Saccharomyces cerevisiae CFT2, Cleavage factor two protein 2

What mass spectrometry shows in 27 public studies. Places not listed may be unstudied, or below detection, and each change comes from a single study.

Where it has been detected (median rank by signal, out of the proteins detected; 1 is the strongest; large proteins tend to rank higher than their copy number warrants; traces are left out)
- cultured cells [rank 2200 of 3900 (27 studies, middle half 1800 to 2500)]

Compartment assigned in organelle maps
- nucleus [yeast cells]

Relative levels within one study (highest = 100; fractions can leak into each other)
- fractions of cultured cells: crude membranes 100, whole 67, carbonate-washed membranes 59, ER membranes, Rtn1 immunoisolation 45
- fractions of cultured cells: 78,000 g pellet 100, 6,000 g pellet 86, 12,000 g pellet 75, 24,000 g pellet 72, down to cytosol 7